# NAALAD2, N-acetylated-alpha-linked acidic dipeptidase 2 in Homo sapiens

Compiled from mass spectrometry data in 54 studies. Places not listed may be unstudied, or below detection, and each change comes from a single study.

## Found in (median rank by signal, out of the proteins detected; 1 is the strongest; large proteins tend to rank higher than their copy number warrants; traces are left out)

- pancreatic cancer cells — #1500 of 4000 (1 study)
- embryoid bodies — #2000 of 4700 (1 study)
- iris — #1600 of 2800 (1 study)
- sperm — #2700 of 6800 (2 studies, 2300 to 3200)
- cancer cell lines — #3100 of 7300 (1 study)
- kidney — #3000 of 6400 (1 study)
- induced hepatocytes — #2900 of 5900 (1 study)
- Caco-2 cells — #2600 of 4900 (4 studies, 1500 to 3100)
- hepatic progenitor cells — #2200 of 3400 (1 study)
- coronary artery smooth muscle cells — #2200 of 3400 (1 study)
- Caco-2 cells (Homo sapiens with Severe acute respiratory syndrome coronavirus 2) — #2700 of 5100 (4 studies, 1700 to 3500)
- choroid plexus organoids — #3100 of 6300 (1 study)
- subcutaneous adipose tissue — #2500 of 3900 (1 study)
- iPSC-derived cardiomyocytes — #3800 of 8800 (2 studies, 130 to 7400)
- A2780 cells — #2900 of 4900 (1 study)
- breast — #4100 of 7300 (1 study)
- Calu-3 cells (Homo sapiens with Severe acute respiratory syndrome coronavirus 2) — #4200 of 7400 (1 study)
- Calu-3 cells — #4300 of 7400 (1 study)
- LNCaP cells — #4900 of 7800 (2 studies, 4200 to 5600)
- HUVEC — #5300 of 8500 (1 study)
- iPSC-derived cardiac cells — #4800 of 6800 (1 study)
- aortic endothelial cells — #5400 of 8600 (1 study)
- Huh7 cells — #6000 of 9800 (3 studies, 2400 to 7000)
- TT cells — #5500 of 8100 (1 study)
- embryonic stem cells — #5900 of 8900 (1 study)
- Merkel cell carcinoma xenograft tumor (Homo sapiens with Mus musculus) — #6400 of 11000 (1 study)
- kidney endothelial cells — #5800 of 8500 (1 study)
- lentoid bodies — #6000 of 8700 (1 study)

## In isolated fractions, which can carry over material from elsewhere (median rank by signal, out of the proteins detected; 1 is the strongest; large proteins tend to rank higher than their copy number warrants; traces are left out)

- Caco-2 cells, extracellular vesicles — #92 of 1700 (1 study)
- Caco-2 cells, culture medium — #260 of 2200 (1 study)
- HIPEC cells, extracellular vesicles — #270 of 2200 (1 study)
- amniotic fluid, extracellular vesicles — #440 of 4100 (2 studies, 270 to 600)
- HIPEC cells, extracellular vesicles (Homo sapiens with Human betaherpesvirus 5) — #420 of 2300 (1 study)
- Caco-2 cells, membranes — #550 of 2600 (1 study)
- ARH-77 cells, cell surface — #650 of 2500 (1 study)
- LAPC-4 cells, extracellular vesicles — #1000 of 5600 (1 study)

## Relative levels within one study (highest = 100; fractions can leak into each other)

- Caco-2 cells membranes 100
- HuH-6 cells 100, Huh7 cells 11, Hep3B cells 8, HepG2 cells 3, down to HLF cells 2
- Huh-6 cells 100, Huh7 cells 11, Hep3B cells 8, HepG2 cells 3, down to HLF cells 2

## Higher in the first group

- human ASC/TERT1 adipose-derived mesenchymal stem cells carrying an empty vector | osteogenic induction for 14 days vs growth medium (day 0), mock control cells | quantified only in mock day 14 (n=3)
- human Huh7 hepatoma cells | 10 mM FAC with copper vs untreated | 1.5x (n=4)
- induced hepatocytes differentiated from human iPSCs in culture vs human induced pluripotent stem cells | induced hepatocytes vs iPSCs, both control | quantified only in iHep control (n=5)
- H9 human embryonic stem cells differentiating into induced neurons by NGN2 induction | day 4 vs day 0 of neuronal differentiation | 4.4x (n=2)
- H9 human embryonic stem cells differentiating into induced neurons by NGN2 induction | day 6 vs day 0 of neuronal differentiation | 3.2x (n=2)
- H9 human embryonic stem cells differentiating into induced neurons by NGN2 induction | day 8 vs day 0 of neuronal differentiation | 2.5x (n=2)
- H9 human embryonic stem cells differentiating into induced neurons by NGN2 induction | day 10 vs day 0 of neuronal differentiation | 2.6x (n=2)
- H9 human embryonic stem cells differentiating into induced neurons by NGN2 induction | day 12 vs day 0 of neuronal differentiation | 1.9x (n=2)
- human Ff-I01 iPSCs differentiated into hepatocyte-like cells in 2D culture | day 11 of differentiation vs day 0 iPSCs | 4.9x (n=3)
- human Ff-I01 iPSCs differentiated into hepatocyte-like cells in 2D culture | day 13 of differentiation vs day 0 iPSCs | 7.3x (n=3)
- human Ff-I01 iPSCs differentiated into hepatocyte-like cells in 2D culture | day 17 of differentiation vs day 0 iPSCs | 4.6x (n=2)
- human Ff-I01 iPSCs differentiated into hepatocyte-like cells in 2D culture | day 21 of differentiation vs day 0 iPSCs | 1.7x (n=3)
- human LNCaP prostate cancer cells vs human RWPE-1 benign prostate epithelial cells | LNCaP prostate cancer cells vs benign RWPE-1 cells, both in MEM | quantified only in LNCaP (n=3)
- human MDA-MB-231 triple-negative breast cancer cells | cisplatin-resistant vs cisplatin-sensitive | 1.9x (n=3)
- human SH-SY5Y neuroblastoma cells | FT671 vs DMSO, undifferentiated | quantified only in Undiff FT671 (n=3)
- human SH-SY5Y neuroblastoma cells | differentiation for 10 days vs undifferentiated, wild type | quantified only in WT differentiated 10 (n=3)
- human naive pluripotent stem cells differentiated in 2D culture toward trophectoderm | 2% DMSO vs N2B27 medium without DMSO | 2.5x

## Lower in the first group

- adrenal gland tissue from children | adrenocortical tumour vs normal adrenal tissue | 1.6x (n=32)
- extracellular vesicles isolated from human amniotic fluid | term vs second trimester gestation | 21x (n=6)
- surgically resected breast tissue from patients with triple-negative breast cancer | triple-negative breast tumor vs matched adjacent non-tumor tissue | 4x (n=9)
- brain microvessels isolated from post-mortem human cortex | development group (neonates and infants) vs children and adults | 2.6x (n=10)
- embryoid bodies differentiated from human HS980 embryonic stem cells vs human HS980 embryonic stem cells | embryoid body differentiation vs undifferentiated stem cells | 1.7x (n=3)
- immature hepatocytes (day 16 of differentiation) derived from human embryonic stem cells | HNF4A DNA-binding domain deletion vs wild type, at day 16 | 1.5x (n=4)
- human Ff-I01 iPSCs differentiated into hepatocyte-like cells in 2D culture | day 4 of differentiation vs day 0 iPSCs | 1.5x (n=2)
- human Ff-I01 iPSCs differentiated into hepatocyte-like cells in 2D culture | day 7 of differentiation vs day 0 iPSCs | 1.5x (n=3)
- early-stage non-small cell lung cancer tumours | large cell carcinoma vs adenocarcinoma | 1.5x (n=22)
- human VCaP prostate cancer cells after 2 days in hormone-deprived medium | 1 nM R1881 for 28 h vs DMSO | 1.9x (n=3)
- tissue-engineered human veins | reconditioning with whole blood vs decellularized | 1.6x (n=15)

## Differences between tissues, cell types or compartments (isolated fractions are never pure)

- human neural stem cells | nucleus vs cytosol | 1.9x higher (n=4)